# Arabidopsis thaliana At1g64600 (At1g64600) [AT1G64600]

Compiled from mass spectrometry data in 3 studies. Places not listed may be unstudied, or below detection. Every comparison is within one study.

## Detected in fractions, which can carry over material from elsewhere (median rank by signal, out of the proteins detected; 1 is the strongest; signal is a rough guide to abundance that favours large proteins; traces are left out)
leaf, soluble fraction [rank 51 of 790 (1 study)]

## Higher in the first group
leaves of mature rosette of Arabidopsis thaliana | ciaf1-1 mutant vs wild type Col-0 | 1.6x (n=2)

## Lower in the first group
Arabidopsis thaliana cell suspension cultures | light-grown vs dark-grown | quantified only in dark (n=4)